# DNA replication complex GINS protein PSF3 (PSF3), Saccharomyces cerevisiae

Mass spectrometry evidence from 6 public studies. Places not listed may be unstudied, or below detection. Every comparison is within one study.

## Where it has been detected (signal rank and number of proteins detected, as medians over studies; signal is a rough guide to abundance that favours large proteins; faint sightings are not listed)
cultured cells — #3400 of 5000 (2 studies, 2900 to 3800)

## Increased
Zeocin vs untreated, in wild-type cells, in chromatin fraction of alpha-factor G1-arrested Saccharomyces cerevisiae cells: 1.4-fold (n=3)

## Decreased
strain YSy764 vs wild-type BY4741, both in SC medium, in Saccharomyces cerevisiae cells: 1.5-fold (n=3)

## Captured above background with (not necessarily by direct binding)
GFP-Psf2 pull-down vs untagged control, S phase, in anti-GFP pull-downs from Saccharomyces cerevisiae cells: 4800-fold (n=3)
Mcm4-GFP pull-down vs untagged control, both untreated, in GFP-trap pull-downs from Saccharomyces cerevisiae W303 cells: quantified only in Mcm4-GFP, untreated (n=4)
FLAG-tagged Jlp2 pull-down vs HA-tagged Jlp2 control, in anti-FLAG pull-downs from Saccharomyces cerevisiae cells: quantified only in Jlp2-FLAG (n=4)